Title: Lgr6 (Leucine-rich repeat-containing G-protein coupled receptor 6), Mus musculus [Q3UVD5]

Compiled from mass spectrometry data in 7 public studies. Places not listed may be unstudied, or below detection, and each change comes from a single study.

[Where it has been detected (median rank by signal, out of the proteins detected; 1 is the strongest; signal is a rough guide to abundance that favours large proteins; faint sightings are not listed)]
- C2C12 cells — no. 3600 of 7200 (1 study)
- brown adipose tissue — no. 4100 of 7900 (1 study)
- thoracic aorta — no. 4500 of 7900 (1 study)

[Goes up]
- interscapular brown adipose tissue of mice; high-fat diet vs normal chow diet: 2-fold (n=4)
- mouse C2C12 myoblast cells; Psme3 siRNA vs control luciferase siRNA: 1.6-fold (n=2)
- decellularized extracellular matrix of colon from mice; DSS colitis day 80 vs healthy: 1.8-fold (n=5)

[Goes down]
- oocyte-like cells (mini-oocytes) induced in culture from mouse embryonic stem cells vs fully grown oocytes collected from ovaries of mice; 4F mini-oocytes (day 21) vs in vivo fully grown oocytes: quantified only in In vivo oocytes (n=3)

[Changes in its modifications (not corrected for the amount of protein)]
- Y853 phosphotyrosine (Q3UVD5): mouse NMuMG mammary epithelial cells stably expressing the indicated construct; Fgfr2 lacking exon 18 vs full-length Fgfr2: 2-fold higher (n=3)